Eml4, Echinoderm microtubule-associated protein-like 4, Rattus norvegicus

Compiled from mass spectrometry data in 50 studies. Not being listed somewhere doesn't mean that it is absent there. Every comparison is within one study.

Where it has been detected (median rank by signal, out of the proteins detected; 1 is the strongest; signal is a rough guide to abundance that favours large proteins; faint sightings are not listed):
  spinal cord: #710 of 6700 (2 studies, 640 to 780)
  heart primordium: #860 of 7200 (1 study)
  cultured neuronal cells: #920 of 6300 (1 study)
  neurointermediate lobe of pituitary: #1200 of 7400 (2 studies)
  primitive heart tube: #1200 of 7100 (1 study)
  PC12 cells: #1300 of 3700 (2 studies, 1100 to 1500)
  prostate: #1300 of 3900 (1 study)
  astrocytes: #1400 of 3700 (1 study)
  lung: #2100 of 7600 (2 studies, 1900 to 2400)
  cortical neurons: #1400 of 3300 (2 studies, 1100 to 1700)
  thymus: #1600 of 3800 (1 study)
  submandibular gland: #1800 of 4700 (1 study)
  spermatocytes: #1800 of 4300 (1 study)
  nucleus accumbens: #2100 of 5900 (2 studies, 1700 to 2500)
  spermatids: #1900 of 4200 (1 study)
  ovary: #1400 of 2400 (1 study)
  cerebral cortex: #1900 of 3900 (1 study)
  liver: #2000 of 3900 (6 studies, 1200 to 2300)
  RCS cells: #1900 of 3400 (1 study)
  medial prefrontal cortex: #2200 of 4500 (1 study)
  R28 cells: #2100 of 4200 (1 study)
  frontal cortex: #2700 of 5800 (2 studies, 2100 to 3200)
  testis: #2600 of 5600 (1 study)
  INS-1E cells: #3600 of 10000 (1 study)
  NR8383 cells: #2800 of 6000 (1 study)
  kidney: #3100 of 7300 (3 studies, 2400 to 4800)
  hippocampus: #3000 of 6800 (4 studies, 2000 to 3400)
  brain: #2900 of 6100 (2 studies, 2200 to 3500)
  trigeminal ganglion: #2600 of 4800 (1 study)
  medial amygdala: #2500 of 4500 (1 study)
  cerebellar white matter: #2900 of 4900 (1 study)
  Sertoli cells: #2700 of 4400 (1 study)
  glomerulus: #3300 of 6200 (1 study)
  heart: #3500 of 6500 (2 studies, 3300 to 3700)
  INS-1 cells: #3100 of 5000 (1 study)
  cerebellum molecular layer: #3400 of 5100 (1 study)
  bone marrow mesenchymal stromal cells: #4800 of 7300 (1 study)

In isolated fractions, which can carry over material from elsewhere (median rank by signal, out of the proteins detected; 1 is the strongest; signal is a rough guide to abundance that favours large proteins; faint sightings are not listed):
  INS-1E cells, membranes: #2100 of 9300 (1 study)

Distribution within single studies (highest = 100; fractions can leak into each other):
  lung 100, testis 65, kidney 46
  fractions of INS-1E cells: membranes 100, whole 48, cytoplasm 44, nucleus 26

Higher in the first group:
  Tbx18 transduction vs GFP transduction — neonatal rat ventricular myocytes in culture — 1.6x (n=5)

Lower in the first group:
  angiotumoroid (tumor cells plus microvascular fragments) vs tumor cell spheroid — angiotumoroids of primary rat breast tumor cells co-cultured with adipose-derived microvascular fragments in low-attachment culture vs spheroids of primary rat breast tumor cells grown in low-attachment culture — 2.2x (n=4)
  3 days of differentiation vs undifferentiated myoblasts — membrane-enriched fraction of rat L6 myoblast cell line differentiated into myotubes — 1.5x (n=3)
  7-day myotubes vs undifferentiated myoblasts — membrane-enriched fraction of rat L6 myoblast cell line differentiated into myotubes — 1.8x (n=3)

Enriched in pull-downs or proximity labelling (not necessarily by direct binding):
  TTBK2 pull-down vs GFP control — streptavidin pull-downs of biotinylated proteins from cultured rat cortical neurons expressing BioID2 fusions — 4.7x (n=3)

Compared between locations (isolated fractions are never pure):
  membrane fraction vs total lysate — Rattus norvegicus INS-1E cells — 1.7x higher (n=3)
  nucleus vs total lysate — Rattus norvegicus INS-1E cells — 1.9x lower (n=3)
  tubules vs glomeruli, after ex vivo perifusion — Rattus norvegicus — 3.3x lower (n=3)
  lung vs kidney — Rattus norvegicus — 2x higher (n=4)

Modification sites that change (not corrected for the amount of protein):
  S79 phosphorylation (A0A0G2K2Z0): hyperosmotic stress vs untreated — differentiated rat L6 myotubes — 7.1x lower (n=3)
  S81 phosphorylation (A0A0G2K2Z0): hyperosmotic stress vs untreated — differentiated rat L6 myotubes — 5.8x lower (n=3)